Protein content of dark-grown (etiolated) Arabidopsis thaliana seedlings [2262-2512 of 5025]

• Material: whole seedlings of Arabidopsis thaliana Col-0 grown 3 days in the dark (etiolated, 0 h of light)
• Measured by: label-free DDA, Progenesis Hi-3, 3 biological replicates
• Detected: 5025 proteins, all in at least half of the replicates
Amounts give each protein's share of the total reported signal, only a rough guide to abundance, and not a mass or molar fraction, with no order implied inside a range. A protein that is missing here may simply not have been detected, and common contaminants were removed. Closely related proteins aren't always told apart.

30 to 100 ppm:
gene,accession,protein
ABCB19,Q9LJX0,ABC transporter B family member 19
ABCF1,Q9FJH6,ABC transporter F family member 1
ABCG11,Q8RXN0,ABC transporter G family member 11
ABCG35,Q7PC86,ABC transporter G family member 35
ABCI7,Q9LQK7,"Protein ABCI7, chloroplastic"
ACA10,Q9SZR1,"Calcium-transporting ATPase 10, plasma membrane-type"
AGD5,Q9FL69,ADP-ribosylation factor GTPase-activating protein AGD5
AHA11,Q9LV11,"ATPase 11, plasma membrane-type"
AIG2LA,Q9FIX2,AIG2-like protein A
ALPHA-ADR,Q8LPL6,AP-2 complex subunit alpha-1
ALY4,Q6NQ72,THO complex subunit 4D
AOC3,Q9LS01,"Allene oxide cyclase 3, chloroplastic"
AP1M2/AP1M1,O22715,AP-1 complex subunit mu-2
AP4M,Q9SB50,AP-4 complex subunit mu
APF2,Q9LNJ3,Aspartyl protease family protein 2
APUM3/APUM2/APUM1,Q9ZW02,Pumilio homolog 3
APUM5,Q9LJX4,Pumilio homolog 5
ARID3,Q940Y3,AT-rich interactive domain-containing protein 3
At1g04040,AT1G04040,At1g04040/F21M11_2
At1g04420,AT1G04420,Aldo/keto reducatase family protein
At1g07210,AT1G07210,Small ribosomal subunit protein bS18c
At1g10510,AT1G10510,Emb2004
At1g11480,AT1G11480,Eukaryotic translation initiation factor-like protein
At1g15230,AT1G15230,Uncharacterized protein
At1g16210,AT1G16210,Coiled-coil domain-containing protein
At1g16790,AT1G16790,At1g16790
At1g19130,AT1G19130,RmlC-like jelly roll fold protein
At1g22410,AT1G22410,Phospho-2-dehydro-3-deoxyheptonate aldolase
At1g27530,Q9SXC8,Ubiquitin-fold modifier-conjugating enzyme 1
At1g28350,F4HWL4,"Tyrosine--tRNA ligase 2, cytoplasmic"
At1g30070,AT1G30070,Calcyclin-binding protein
At1g30720,Q9SA87,Berberine bridge enzyme-like 10
At1g33680,AT1G33680,KH domain-containing protein
At1g47970,AT1G47970,At1g47970
At1g48610,Q94AD1,Putative DNA-binding protein At1g48610
AT1G48860.1,AT1G48860.1,
At1g52510,AT1G52510,(thale cress) hypothetical protein
At1g60070,Q9ZUI6,AP-1 complex subunit gamma-2
At1g62020,Q94A40,Coatomer subunit alpha-1
AT1G70880.1,AT1G70880.1,
At2g02570,AT2G02570,Nucleic acid binding/RNA binding protein
At2g07360,AT2G07360,Uncharacterized protein At2g07360
At2g18990,O64628,Thioredoxin domain-containing protein 9 homolog
At2g19940,Q93Z70,"Probable N-acetyl-gamma-glutamyl-phosphate reductase, chloroplastic"
At2g20280,Q9SK74,Zinc finger CCCH domain-containing protein 21
At2g22400,AT2G22400,Uncharacterized protein At2g22400
AT2G23670.1,AT2G23670.1,
At2g25830,O82314,Probable transcriptional regulatory protein At2g25830
At2g34310,AT2G34310,Uncharacterized protein
At2g37690,AT2G37690,phosphoribosylaminoimidazole carboxylase
At2g40730,AT2G40730,CTEXP
At2g42710,AT2G42710,Uncharacterized protein At2g42710
At2g44360,AT2G44360,Ecotropic viral integration site protein
At2g45990,AT2G45990,Ribosomal RNA small subunit methyltransferase G
At3g05600,AT3G05600,soluble epoxide hydrolase
At3g08680,Q9C9Y8,Probable inactive receptor kinase At3g08680
At3g10020,AT3G10020,Plant/protein
At3g12760,AT3G12760,Defective in cullin neddylation protein
At3g15090,AT3G15090,AT3g15090/K15M2_24
At3g17770,AT3G17770,At3g17770
At3g17900,AT3G17900,AT3g17900/MEB5_12
At3g18860,AT3G18860,Transducin family protein / WD-40 repeat family protein
At3g19010,AT3G19010,Fe2OG dioxygenase domain-containing protein
At3g21400,AT3G21400,"Dynein beta chain, ciliary protein"
AT3G23700.1,AT3G23700.1,
At3g25150,AT3G25150,AT3g25150/MJL12_9
At3g26460,AT3G26460,Major latex protein-like
AT3G27160.1,AT3G27160.1,
At3g27390,Q8GUM4,Uncharacterized membrane protein At3g27390
At3g45190,AT3G45190,SIT4 phosphatase-associated family protein
At3g51140,AT3G51140,DnaJ (DUF3353)
At3g51890,F4J5M9,Clathrin light chain 3
At3g52170,AT3G52170,DNA binding protein
At3g53180,AT3G53180,Nodulin / glutamate-ammonia ligase-like protein
At3g58470,AT3G58470,Protein-lysine N-methyltransferase At3g58470
AT3G61820.1,AT3G61820.1,
At4g01870,AT4G01870,TolB protein-like protein
At4g12770,Q0WQ57,Auxilin-related protein 2
At4g15750,AT4G15750,(thale cress) hypothetical protein
At4g18030,Q94EJ6,Probable methyltransferase PMT14
At4g21580,AT4G21580,Enoyl reductase (ER) domain-containing protein
At4g23560,Q9SUS0,Endoglucanase 20
At4g24930,Q9SW33,"Thylakoid lumenal 17.9 kDa protein, chloroplastic"
At4g28780,Q9SVU5,GDSL esterase/lipase At4g28780
At4g29680,AT4G29680,Alkaline-phosphatase-like family protein
At4g31790,O81769,Probable diphthine methyl ester synthase
At4g32285,Q8S9J8,Probable clathrin assembly protein At4g32285
At4g33625,AT4G33625,At4g33625
At4g36945,AT4G36945,PI-PLC X domain-containing protein At5g67130
At4g39280,Q9T034,"Phenylalanine--tRNA ligase alpha subunit, cytoplasmic"
At5g07360,AT5G07360,Amidase family protein
At5g08100,P50287,Isoaspartyl peptidase/L-asparaginase 1
AT5G11720.1,AT5G11720.1,
At5g12940,AT5G12940,Leucine-rich repeat-containing N-terminal plant-type domain-containing protein
At5g13030,AT5G13030,Selenoprotein O
At5g13260,AT5G13260,Coiled-coil domain-containing protein SCD2
At5g19370,Q93WI0,"Rhodanese-like/PpiC domain-containing protein 12, chloroplastic"
At5g42220,AT5G42220,AT5g42220/K5J14_2
At5g48220,AT5G48220,indole-3-glycerol-phosphate synthase
At5g50700,AT5G50700,11-beta-hydroxysteroid dehydrogenase-like
At5g51830,Q9FLH8,Probable fructokinase-7
At5g53330,AT5G53330,(thale cress) hypothetical protein
At5g57120,AT5G57120,Srp40 C-terminal domain-containing protein
At5g58110,AT5G58110,AT5g58110/k21l19_90
At5g61970,AT5G61970,Signal recognition particle subunit SRP68
AT5G62350.1,AT5G62350.1,
At5g63680,AT5G63680,Pyruvate kinase
At5g64430,AT5G64430,At5g64430
AT5G65760.1,AT5G65760.1,
At5g65910,AT5G65910,BSD domain-containing protein
ATG3,Q0WWQ1,Autophagy-related protein 3
ATR2,Q9SUM3,NADPH--cytochrome P450 reductase 2
AUG7,Q0WTP1,AUGMIN subunit 7
BCCP2,Q9LLC1,"Biotin carboxyl carrier protein of acetyl-CoA carboxylase 2, chloroplastic"
BGAL9,Q9SCV3,Beta-galactosidase 9
BGLU15/BGLU14/BGLU13,O64879,Beta-glucosidase 15
BSK1,Q944A7,Serine/threonine-protein kinase BSK1
C/VIF1,F4HWQ8,Cell wall / vacuolar inhibitor of fructosidase 1
CARA,Q9LVW7,"Carbamoyl phosphate synthase small chain, chloroplastic"
CBBY,Q94K71,CBBY-like protein
CBL3,Q8LEM7,Calcineurin B-like protein 3
CCB1,Q9LSE4,"Protein COFACTOR ASSEMBLY OF COMPLEX C SUBUNIT B CCB1, chloroplastic"
CCD1,O65572,"Carotenoid 9,10(9',10')-cleavage dioxygenase 1"
CCR1,Q9S9N9,Cinnamoyl-CoA reductase 1
CEL1,Q9CAC1,Endoglucanase 8
CHC2,Q0WLB5,Clathrin heavy chain 2
CKA3/CKA1,O64817,Casein kinase II subunit alpha-3
CLB,Q9LEX1,Calcium-dependent lipid-binding protein
CLPP6,Q9SAA2,"ATP-dependent Clp protease proteolytic subunit 6, chloroplastic"
CPK21/CPK15/CPK23,Q9ZSA2,Calcium-dependent protein kinase 21
CSN3,Q8W575,COP9 signalosome complex subunit 3
CSN5A/CSN5B,Q8LAZ7,COP9 signalosome complex subunit 5a
CuAOzeta,Q8L866,"Amine oxidase [copper-containing] zeta, peroxisomal"
CUL1/At1g43140/CUL2,Q94AH6,Cullin-1
CYP18-2,Q9SIH1,Peptidyl-prolyl cis-trans isomerase CYP18-2
DEGP2,O82261,"Protease Do-like 2, chloroplastic"
DHDPS2/DHDPS1,Q9FVC8,"4-hydroxy-tetrahydrodipicolinate synthase 2, chloroplastic"
DRP3A,Q8S944,Dynamin-related protein 3A
EIF(ISO)4G2,O82233,Eukaryotic translation initiation factor isoform 4G-2
EM6,Q02973,Em-like protein GEA6
EML,Q9M9H3,Embryogenesis-like protein
ENODL15,Q9SZ51,Early nodulin-like protein 15
EXL4,Q9FY71,Protein EXORDIUM-like 4
EXPA3/EXPA4,O80932,Expansin-A3
F3H,Q9S818,"Naringenin,2-oxoglutarate 3-dioxygenase"
FAP3,Q9C8L2,"Fatty-acid-binding protein 3, chloroplastic"
FHIT,F4KEV7,Bifunctional bis(5'-adenosyl)-triphosphatase/adenylylsulfatase FHIT
FKBP19,Q9LYR5,"Peptidyl-prolyl cis-trans isomerase FKBP19, chloroplastic"
FOLD4,O65271,"Bifunctional protein FolD 4, chloroplastic"
FSD1,P21276,"Superoxide dismutase [Fe] 1, chloroplastic"
FTSH3,Q84WU8,"ATP-dependent zinc metalloprotease FTSH 3, mitochondrial"
GB210,F4KHD8,Nuclear pore complex protein GP210
GBF1,P42774,G-box-binding factor 1
GGCT2;3,Q84QC1,Gamma-glutamylcyclotransferase 2-3
GLP2A/GLP5A,P92999,Germin-like protein subfamily 1 member 18
GRIP,Q8S2T0,Protein GRIP
HAT,Q9M2N5,Zinc finger BED domain-containing protein DAYSLEEPER
HIPP25,O49613,Heavy metal-associated isoprenylated plant protein 25
HPR2,Q9CA90,Glyoxylate/hydroxypyruvate reductase A HPR2
HSP90-6,F4JFN3,"Heat shock protein 90-6, mitochondrial"
IPMS1,Q9LPR4,"2-isopropylmalate synthase 1, chloroplastic"
ISPG,F4K0E8,"4-hydroxy-3-methylbut-2-en-1-yl diphosphate synthase (ferredoxin), chloroplastic"
ISS1,Q9C969,Aromatic aminotransferase ISS1
KAKU4,Q949W6,Protein KAKU4
KCR1,Q8L9C4,Very-long-chain 3-oxoacyl-CoA reductase 1
KEA2,O65272,"K(+) efflux antiporter 2, chloroplastic"
KELP,O65155,RNA polymerase II transcriptional coactivator KELP
LIGB,Q949R4,Extradiol ring-cleavage dioxygenase
LUG,Q9FUY2,Transcriptional corepressor LEUNIG
MAMYB,Q9ASQ2,Transcription factor MAMYB
MBF1A,Q9SJI8,Multiprotein-bridging factor 1a
MCCA,Q42523,"Methylcrotonoyl-CoA carboxylase subunit alpha, mitochondrial"
MES3,O80477,Methylesterase 3
MLP329,Q9ZVF2,MLP-like protein 329
MOS4,Q949S9,Pre-mRNA-splicing factor SPF27 homolog
MSL9,Q84M97,Mechanosensitive ion channel protein 9
MSR1,Q9LU40,Protein MANNAN SYNTHESIS-RELATED 1
MSR2,Q0WPA5,Protein MANNAN SYNTHESIS-RELATED 2
MTK,Q9C6D2,Methylthioribose kinase
MURE,F4I3P9,"UDP-N-acetylmuramoyl-L-alanyl-D-glutamate--2,6-diaminopimelate ligase MurE homolog, chloroplastic"
NAA10,Q9FKI4,N-terminal acetyltransferase A complex catalytic subunit NAA10
NEET,Q9FLI7,CDGSH iron-sulfur domain-containing protein NEET
NIFS1,O49543,"Cysteine desulfurase, mitochondrial"
NPC3,Q9SRQ6,Non-specific phospholipase C3
NRPB6A,Q9FJ98,"DNA-directed RNA polymerases II, IV and V subunit 6A"
NSF,Q9M0Y8,Vesicle-fusing ATPase
NTR1,Q39243,"Thioredoxin reductase 1, mitochondrial"
NUP58,Q8RWH9,Nuclear pore complex protein NUP58
NUP62,Q8L7F7,Nuclear pore complex protein NUP62
OEP161,Q9ZV24,"Outer envelope pore protein 16-1, chloroplastic"
P58IPK,Q9LYW9,DnaJ protein P58IPK homolog
PABN1,Q93VI4,Polyadenylate-binding protein 1
PAE3,O80731,Pectin acetylesterase 3
PAP12,Q8LAP6,"Probable plastid-lipid-associated protein 12, chloroplastic"
PBE2,Q9LIP2,Proteasome subunit beta type-5-B
PER17,Q9SJZ2,Peroxidase 17
PER44,Q93V93,Peroxidase 44
PER73,Q43873,Peroxidase 73
PEX19-1,Q9SRQ3,Peroxisome biogenesis protein 19-1
PEX22,Q9LSX7,Peroxisome biogenesis protein 22
PFK1/PFK6,Q9M0F9,ATP-dependent 6-phosphofructokinase 1
PFP-ALPHA2,Q9C9K3,Pyrophosphate--fructose 6-phosphate 1-phosphotransferase subunit alpha 2
PGLP2,Q8GWU0,Phosphoglycolate phosphatase 2
PHYA,P14712,Phytochrome A
PIP2-3,P30302,Aquaporin PIP2-3
PK,Q8W1X2,Pyridoxal kinase
PLDGAMMA3/PLDGAMMA1,Q9T052,Phospholipase D gamma 3
PME16,Q9SKX2,Probable pectinesterase/pectinesterase inhibitor 16
PME2,Q42534,Pectinesterase 2
PPD6,Q9LXX5,"PsbP domain-containing protein 6, chloroplastic"
PRL1,Q42384,Protein pleiotropic regulatory locus 1
PTI11,Q8H1G6,PTI1-like tyrosine-protein kinase 1
PUMPKIN,Q9LSA9,"Uridylate kinase PUMPKIN, chloroplastic"
PUX10,Q9M0N1,Plant UBX domain-containing protein 10
PUX7,Q94JZ8,Plant UBX domain-containing protein 7
PXG5,Q9CAB8,Probable peroxygenase 5
RABA4A,Q9FJN8,Ras-related protein RABA4a
RAD23B,Q84L33,Ubiquitin receptor RAD23b
RAF1.2,Q9SR19,"Rubisco accumulation factor 1.2, chloroplastic"
RAF24,O64768,RAF-like serine/threonine-protein kinase 24
RAN3,Q8H156,GTP-binding nuclear protein Ran-3
RAR1,Q9SE33,Cysteine and histidine-rich domain-containing protein RAR1
RBP47B,Q0WW84,Polyadenylate-binding protein RBP47B
RBP47C,Q9SX79,Polyadenylate-binding protein RBP47C
RH47,Q8W4E1,"DEAD-box ATP-dependent RNA helicase 47, mitochondrial"
RH8,Q8RXK6,DEAD-box ATP-dependent RNA helicase 8
RIBA1,P47924,"Bifunctional riboflavin biosynthesis protein RIBA 1, chloroplastic"
rpl2-A,P56791,Large ribosomal subunit protein uL2cz/uL2cy
RPN2B,Q9MAT0,26S proteasome non-ATPase regulatory subunit 1 homolog B
RPS6,Q8VY91,Small ribosomal subunit protein bS6c
RTNLB5/RTNLB6,O82352,Reticulon-like protein B5
S-ACP-DES5,Q9M879,"Stearoyl-[acyl-carrier-protein] 9-desaturase 5, chloroplastic"
SCPL51,Q67Y83,Serine carboxypeptidase-like 51
SDHAF2,Q9FI44,"Succinate dehydrogenase assembly factor 2, mitochondrial"
SKL1,Q9LW20,"Probable inactive shikimate kinase like 1, chloroplastic"
SMT3,Q94JS4,24-methylenesterol C-methyltransferase 3
TAF15B,Q94KD0,Transcription initiation factor TFIID subunit 15b
TGD2,Q9LTR2,"Protein TRIGALACTOSYLDIACYLGLYCEROL 2, chloroplastic"
TIP41L,Q8VXY4,TIP41-like protein
TMN11,Q9FYQ8,Transmembrane 9 superfamily member 11
TMN7,Q9LIC2,Transmembrane 9 superfamily member 7
UBA2,P92974,Ubiquitin-activating enzyme E1 2
UBA2C,Q9LKA4,UBP1-associated protein 2C
UBC27,Q9FI61,Ubiquitin-conjugating enzyme E2 27
UCH3,Q8GWE1,Ubiquitin carboxyl-terminal hydrolase 3
UGT75B1,Q9LR44,UDP-glycosyltransferase 75B1
UPF1,Q9FJR0,Regulator of nonsense transcripts 1 homolog
VPS24-1,Q9FFB3,Vacuolar protein sorting-associated protein 24 homolog 1
VTI12,Q9SEL5,Vesicle transport v-SNARE 12
WEB1/WEL2/WEL1,O48724,Protein WEAK CHLOROPLAST MOVEMENT UNDER BLUE LIGHT 1
WIN2,Q8RXV3,Probable protein phosphatase 2C 59